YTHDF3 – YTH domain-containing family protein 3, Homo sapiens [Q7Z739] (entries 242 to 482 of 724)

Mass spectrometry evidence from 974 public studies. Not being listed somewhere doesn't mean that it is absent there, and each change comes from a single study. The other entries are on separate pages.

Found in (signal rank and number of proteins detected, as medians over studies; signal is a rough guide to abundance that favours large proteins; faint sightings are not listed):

- low-grade serous ovarian carcinoma cell lines — #1800 of 5500 (1 study)
- N/TERT keratinocytes — #1700 of 4700 (1 study)
- A431 cells — #2200 of 7900 (3 studies, 2200 to 2900)
- SUM159PT cells — #1800 of 5600 (5 studies, 1500 to 3200)
- UPMD2 cells — #1400 of 3200 (1 study)
- SK-MEL-239 cells — #1700 of 4700 (1 study)
- WaGa cells (Homo sapiens with Merkel cell polyomavirus) — #1600 of 4200 (1 study)
- THP-1 cells — #1900 of 5900 (13 studies, middle half 1400 to 2400)
- A549-ACE2 cells — #1900 of 5700 (3 studies, 1600 to 3800)
- bronchial epithelial cells (Homo sapiens with Severe acute respiratory syndrome coronavirus 2) — #1800 of 5400 (1 study)
- neural stem cells — #2300 of 8400 (2 studies, 1900 to 2600)
- Jurkat cells — #2000 of 6200 (15 studies, middle half 1500 to 2200)
- SK-MEL-2 cells — #2000 of 6600 (1 study)
- GAMG cells — #2100 of 7000 (2 studies, 1500 to 2700)
- SK-MEL-147 cells — #2200 of 8000 (1 study)
- H1944 cells — #1300 of 2700 (1 study)
- LM3 cells — #1800 of 5300 (1 study)
- meibomian gland carcinoma cells — #1500 of 3800 (1 study)
- SUIT-2.028 cells — #1100 of 1700 (1 study)
- Huh7 cells (Homo sapiens with MERS coronavirus) — #2100 of 6900 (1 study)
- HEK293T cells (Homo sapiens with Severe acute respiratory syndrome coronavirus 2) — #1800 of 5200 (1 study)
- LP-1 cells — #2300 of 8100 (1 study)
- SK-HEP-1 cells — #1500 of 3600 (1 study)
- 22Rv1 cells — #1800 of 5200 (7 studies, 1200 to 2900)
- LS174T cells — #1700 of 4700 (2 studies, 1600 to 1900)
- articular chondrocytes — #2200 of 7200 (1 study)
- OCI-AML3 cells — #1700 of 4300 (3 studies, 1300 to 2200)
- HK-2 cells — #1700 of 4600 (2 studies, 1400 to 2000)
- A673 cells — #2000 of 5900 (2 studies, 1300 to 2700)
- OVCAR-8 cells — #2000 of 6000 (3 studies, 1500 to 2500)
- PC-3 cells — #2000 of 6400 (9 studies, middle half 1400 to 2300)
- NCI-H2030 cells — #1900 of 5600 (2 studies, 1200 to 2700)
- keratinocytes — #1600 of 4100 (6 studies, 1100 to 2300)
- Ramos cells — #1900 of 5500 (4 studies, 1800 to 2200)
- SW1990 cells — #2100 of 7000 (1 study)
- pancreatic tumor — #2300 of 8200 (2 studies, 2200 to 2500)
- SQ20B cells — #1500 of 3200 (1 study)
- EGI-1 cells — #2000 of 5800 (1 study)
- dermal fibroblasts — #1900 of 5700 (9 studies, middle half 1700 to 2700)
- HEK293A cells — #1700 of 4400 (1 study)
- EA.hy926 cells — #2300 of 7900 (2 studies, 2000 to 2600)
- HAP1 cells — #2200 of 7100 (9 studies, middle half 1300 to 2600)
- MEG-01 cells — #2200 of 7300 (2 studies, 1500 to 2900)
- HCT-15 cells — #2000 of 5900 (2 studies, 950 to 3100)
- brain microvascular endothelial cells — #1800 of 4900 (5 studies, 1200 to 3300)
- trophoblast stem cells — #1700 of 4400 (1 study)
- patient-derived glioblastoma cells — #1700 of 4100 (1 study)
- HEK293 cells — #2000 of 6000 (42 studies, middle half 1600 to 2600)
- BE(2)-C cells — #1900 of 5400 (2 studies, 1500 to 2300)
- K562 cells — #2100 of 6200 (20 studies, middle half 1800 to 2700)
- Caki-2 cells — #1500 of 3300 (1 study)
- SU.86.86 cells — #2300 of 7900 (1 study)
- 293T cells — #1900 of 5400 (2 studies, 1900 to 2000)
- Caki-1 cells — #1400 of 2800 (2 studies)
- NCI-H838 cells — #1500 of 3100 (1 study)
- soleus muscle — #2000 of 5800 (1 study)
- OE19 cells — #1500 of 3200 (1 study)
- JHOC-5 cells — #2200 of 6900 (2 studies, 1500 to 2900)
- osteosarcoma cells — #2200 of 7100 (1 study)
- A549 cells (Homo sapiens with Human adenovirus C serotype 5) — #2000 of 5600 (1 study)
- intestine — #1200 of 2200 (1 study)
- U251 cells — #2000 of 5400 (3 studies, 1300 to 3000)
- iPSC-derived midbrain progenitor cells — #2200 of 6700 (1 study)
- HEK293T cells — #2000 of 5500 (41 studies, middle half 1500 to 2300)
- RPTEC/TERT1 cells — #1600 of 3300 (2 studies, 1500 to 1600)
- Huh7 cells (Homo sapiens with Severe acute respiratory syndrome coronavirus 2) — #2100 of 5900 (2 studies, 1800 to 2300)
- CD4+ T cells — #2400 of 7700 (2 studies, 2300 to 2400)
- A1847 cells — #1800 of 4400 (1 study)
- head and neck squamous cell carcinoma tumor — #2600 of 9200 (1 study)
- RCC4 cells — #2200 of 6300 (1 study)
- midbrain organoids — #2200 of 6300 (1 study)
- LUHMES cells — #1900 of 4700 (2 studies, 1700 to 2000)
- U2OS cells — #2000 of 5400 (17 studies, middle half 1800 to 2500)
- iPSC-derived cardiomyocytes — #2100 of 6000 (5 studies, 1600 to 2800)
- iPSC-derived cardiac cells — #2300 of 6800 (1 study)
- NCH82 cells — #1400 of 2600 (1 study)
- 451Lu cells — #1700 of 4000 (1 study)
- iPS cells — #1800 of 4300 (3 studies, 1300 to 1900)
- embryoid bodies — #2300 of 7200 (1 study)
- kidney organoids — #1700 of 3800 (2 studies, 1400 to 2000)
- mammary epithelial and breast cancer cell lines — #1800 of 4300 (1 study)
- adipose-derived stem cells — #1500 of 3100 (1 study)
- MIA PaCa-2 cells — #2000 of 5200 (10 studies, middle half 1400 to 2300)
- AGS cells — #2000 of 5300 (3 studies, 1400 to 2500)
- gastric cancer cell lines — #2400 of 7500 (1 study)
- SK-BR-3 cells — #2100 of 5600 (3 studies, 1100 to 3800)
- PNT1A cells — #2000 of 5300 (1 study)
- H1792 cells — #1500 of 2900 (1 study)
- cardiac fibroblasts — #1800 of 3900 (1 study)
- glioblastoma stem cells — #1700 of 3400 (1 study)
- SGBS preadipocytes — #1500 of 2600 (1 study)
- ML-2 cells — #2200 of 5800 (1 study)
- glioblastoma primary cells — #1600 of 3200 (1 study)
- monocyte-derived macrophages — #2000 of 5000 (8 studies, middle half 1900 to 2600)
- cortical organoids — #2000 of 4800 (3 studies, 1800 to 2300)
- Huh-7 Lunet cells — #1500 of 2700 (1 study)
- NCI-H1650 cells — #1700 of 3300 (1 study)
- intrahepatic cholangiocarcinoma cell lines — #1500 of 2700 (1 study)
- RPE1 cells — #2000 of 4600 (3 studies, 1900 to 2000)
- OPM-2 cells — #2600 of 8100 (1 study)
- CFPAC-1 cells — #1400 of 2200 (2 studies, 1300 to 1400)
- lung — #2700 of 8800 (3 studies, 1900 to 3400)
- MRC-5 cells — #1700 of 3500 (1 study)
- CD34+ hematopoietic stem/progenitor cells — #2400 of 7000 (1 study)
- MCF-7 cells — #2200 of 5400 (21 studies, middle half 1600 to 3000)
- ascending colon — #1400 of 2300 (1 study)
- OECM-1 cells — #2400 of 6700 (1 study)
- OCI-AML2 cells — #2100 of 5200 (2 studies, 1500 to 2800)
- Calu-3 cells (Homo sapiens with Severe acute respiratory syndrome coronavirus 2) — #2600 of 7400 (3 studies, 2300 to 3200)
- HCC1937 cells — #1900 of 4100 (1 study)
- MOLT-4 cells — #2300 of 6100 (1 study)
- SK-N-BE(2)-C cells — #2000 of 4700 (1 study)
- iPSC-derived dopaminergic neurons — #2800 of 8800 (1 study)
- T cells — #2000 of 4400 (5 studies, 1300 to 3000)
- BxPC-3 cells — #1400 of 2400 (1 study)
- HGEK-16 gingival keratinocytes (Homo sapiens with Aggregatibacter aphrophilus with Aggregatibacter actinomycetemcomitans) — #1700 of 3300 (1 study)
- Kasumi-1 cells — #2100 of 5000 (2 studies, 1800 to 2400)
- esophagus — #2300 of 5900 (2 studies, 1900 to 2700)
- AsPC-1 cells — #1900 of 4000 (3 studies, 1600 to 2400)
- PeTa cells — #1800 of 3700 (1 study)
- astrocytes — #1900 of 4000 (3 studies, 1300 to 3200)
- leukemic stem/progenitor cells — #2700 of 7800 (1 study)
- MCF10A cells — #2500 of 6800 (6 studies, 2200 to 3900)
- HGEK-16 gingival keratinocytes (Homo sapiens with Aggregatibacter actinomycetemcomitans) — #1700 of 3300 (1 study)
- H460 cells — #2500 of 6500 (1 study)
- ovarian tumor — #2600 of 7300 (3 studies, 1600 to 3300)
- melanoma — #2600 of 7300 (3 studies, 1900 to 2900)
- THP-1 cells (Homo sapiens with Mycobacterium marinum) — #1700 of 3100 (1 study)
- MM.1S cells — #2300 of 5600 (6 studies, 1300 to 3500)
- cardiac organoids — #2200 of 5000 (2 studies, 2000 to 2300)
- mesangial cells — #2500 of 6800 (1 study)
- valve interstitial cells — #2700 of 7600 (1 study)
- LNCaP cells — #2400 of 6100 (6 studies, 1400 to 3500)
- HUVEC-CS cells — #2400 of 5900 (1 study)
- SW48 cells — #1800 of 3400 (1 study)
- Hs 766T cells — #1500 of 2400 (2 studies, 1400 to 1700)
- patient-derived tumoroids — #2500 of 6600 (1 study)
- KM12 cells — #2300 of 5500 (2 studies, 1700 to 2900)
- MDA-MB-231 cells — #2200 of 4900 (28 studies, middle half 1700 to 2400)
- Calu-3 cells — #2700 of 7400 (2 studies, 2100 to 3300)
- cerebral organoids — #2500 of 6800 (5 studies, 1500 to 3600)
- foreskin fibroblasts — #2200 of 4900 (2 studies, 1600 to 2700)
- cultured breast cell line — #2600 of 6900 (1 study)
- PL45 cells — #1500 of 2500 (1 study)
- HepG2 cells — #2500 of 6400 (18 studies, middle half 2000 to 3100)
- ovarian clear cell carcinoma cells — #2400 of 6100 (1 study)
- HGEK-16 gingival keratinocytes — #1700 of 3100 (1 study)
- Capan-2 cells — #1500 of 2400 (3 studies, 1400 to 1700)
- Huh7 cells (Homo sapiens with SARS coronavirus) — #2500 of 6500 (1 study)
- lung adenocarcinoma cells — #2600 of 7100 (2 studies, 2100 to 3100)
- neurons — #2400 of 5800 (1 study)
- colon organoids — #2300 of 5400 (2 studies, 2100 to 2500)
- KYSE-270 cells — #2800 of 8300 (1 study)
- hematopoietic stem cells — #1900 of 3500 (1 study)
- bone marrow mesenchymal progenitor cells — #1900 of 3500 (1 study)
- HPAC cells — #2100 of 4300 (2 studies, 1500 to 2600)
- osteoblasts — #2700 of 7100 (1 study)
- CCRF-CEM cells — #1900 of 3600 (1 study)
- HGEK-16 gingival keratinocytes (Homo sapiens with Aggregatibacter aphrophilus) — #1800 of 3300 (1 study)
- iPSC-derived macrophages — #2100 of 4500 (4 studies, 1900 to 3600)
- MDA-MB-468 cells — #2400 of 5600 (5 studies, 690 to 5100)
- 3D bone model — #1800 of 3300 (1 study)
- double-positive cells — #2400 of 5800 (1 study)
- MD55A3 cells — #2800 of 7700 (1 study)
- BLM cells — #2800 of 7700 (1 study)
- Burkitt lymphoma tumor — #2200 of 4900 (1 study)
- aortic endothelial cells — #2500 of 6100 (2 studies, 1900 to 3100)
- kidney cortex — #2500 of 6200 (1 study)
- ALL-SIL cells — #1900 of 3300 (1 study)
- HUVEC — #2600 of 6500 (5 studies, 1800 to 3300)
- NCI-H1975 cells — #2400 of 5500 (2 studies, 1800 to 3000)
- synovial fibroblasts — #2500 of 6000 (1 study)
- DKFZ-BT40 cells — #2400 of 5600 (1 study)
- DAOY cells — #2500 of 5900 (2 studies, 2000 to 3000)
- neutrophils — #1800 of 3100 (4 studies, 1400 to 2700)
- pancreatic duct-like organoids — #2300 of 5200 (2 studies, 1900 to 2800)
- mobilized peripheral blood CD34+ cells — #3000 of 8300 (1 study)
- spleen — #1900 of 3200 (1 study)
- metastatic pancreatic ductal adenocarcinoma tumor — #2700 of 7000 (1 study)
- Caco-2 cells (Homo sapiens with Severe acute respiratory syndrome coronavirus 2) — #2300 of 5100 (4 studies, 1400 to 2800)
- ovarian carcinoma — #2200 of 4400 (1 study)
- PEER cells — #1900 of 3400 (1 study)
- cartilage chondrocytes — #1800 of 3100 (1 study)
- blood outgrowth endothelial cells — #3000 of 8300 (1 study)
- VCaP cells — #2600 of 6300 (2 studies, 2400 to 2900)
- neural stem cell spheroids — #1700 of 2600 (1 study)
- 92-1 cells — #1800 of 2900 (1 study)
- MOLT-16 cells — #1900 of 3400 (1 study)
- RC-K8 cells — #3000 of 7800 (1 study)
- MKL-1 cells (Homo sapiens with Merkel cell polyomavirus) — #2100 of 3900 (1 study)
- LOUCY cells — #2000 of 3600 (1 study)
- bone marrow mesenchymal stromal cells — #2600 of 5800 (1 study)
- iPSC-derived microglia — #2800 of 6700 (2 studies, 2000 to 3500)
- iPSC-derived endothelial cells — #2800 of 6700 (1 study)
- epidermis of skin equivalent — #2000 of 3700 (1 study)
- colon goblet cells — #2800 of 6800 (1 study)
- Tig120 fibroblasts — #2000 of 3500 (1 study)
- OV231 cells — #2900 of 7200 (1 study)
- HL-60 cells — #2500 of 5500 (4 studies, 2000 to 3500)
- bladder cancer cell lines — #2400 of 4900 (1 study)
- CD8+ T cell clones — #1800 of 2800 (1 study)
- hippocampus — #2200 of 4100 (1 study)
- umbilical vein endothelial cells — #2600 of 5600 (4 studies, 2000 to 3100)
- glioblastoma cells — #2800 of 6800 (4 studies, 2100 to 3900)
- pericytes — #2800 of 6500 (1 study)
- SK-N-BE(2) cells (Homo sapiens with Human alphaherpesvirus 3) — #2600 of 5600 (1 study)
- telencephalic organoids — #2600 of 5900 (1 study)
- endothelial colony forming cells — #3100 of 8300 (1 study)
- BT-20 cells — #2700 of 6000 (2 studies, 2000 to 3400)
- colon — #2300 of 4400 (5 studies, 1300 to 3100)
- SiHa cells (Homo sapiens with Human papillomavirus type 16) — #2200 of 3900 (1 study)
- brain endothelial cells — #3200 of 8500 (1 study)
- kidney endothelial cells — #3200 of 8500 (1 study)
- breast — #2700 of 5900 (1 study)
- liver sinusoidal endothelial cells — #2900 of 6800 (1 study)
- UPMM3 cells — #2000 of 3200 (1 study)
- cytotrophoblast progenitor cells — #1900 of 2900 (1 study)
- lung endothelial cells — #3200 of 8500 (1 study)
- peripheral blood leukemia cells — #2700 of 5700 (2 studies, 2600 to 2700)
- cardiac endothelial cells — #3200 of 8400 (1 study)
- JeKo-1 cells — #2600 of 5500 (1 study)
- Ewing sarcoma cells — #3000 of 7300 (1 study)
- prefrontal cortex — #3300 of 8500 (1 study)
- granulosa cells — #2400 of 4600 (3 studies, 1400 to 2500)
- iPSC-derived cardioids — #2400 of 4600 (1 study)
- P12-ICHIKAWA cells — #2000 of 3300 (1 study)
- iPSC-derived neuronal cells — #3100 of 7600 (1 study)
- primary hepatocytes — #2600 of 5400 (2 studies, 2400 to 2800)
- teratoma — #2100 of 3400 (1 study)
- LGG275 astrocytoma cells — #2600 of 5300 (1 study)
- dermal microvascular endothelial cells — #2900 of 6700 (2 studies, 2800 to 3000)
- brain — #2700 of 5500 (2 studies, 2600 to 2700)
- left ventricle — #2800 of 6100 (2 studies, 2500 to 3100)
- liver endothelial cells — #3300 of 8400 (1 study)
- exocrine pancreas — #2800 of 5800 (2 studies, 2700 to 2800)
- skin — #2600 of 5200 (3 studies, 1800 to 3200)
- coronary artery endothelial cells — #2000 of 3100 (1 study)
- KM12L4a cells — #2700 of 5600 (1 study)
- HSB-2 cells — #2100 of 3300 (1 study)
- SaOS-2 cells — #2700 of 5400 (2 studies, 2000 to 3400)
- DKFZ-BT66 cells — #2800 of 5700 (1 study)